**Oryza sativa Os05g0542900 – Os05g0542900 protein**

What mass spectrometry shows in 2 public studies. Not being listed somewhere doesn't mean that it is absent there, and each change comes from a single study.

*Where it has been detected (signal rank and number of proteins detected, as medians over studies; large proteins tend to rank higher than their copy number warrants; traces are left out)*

shoot  no. 2200 of 4300 (1 study)
shoot (Oryza sativa with Rhizoctonia solani)  no. 2200 of 4300 (1 study)
leaf  no. 6600 of 10000 (1 study)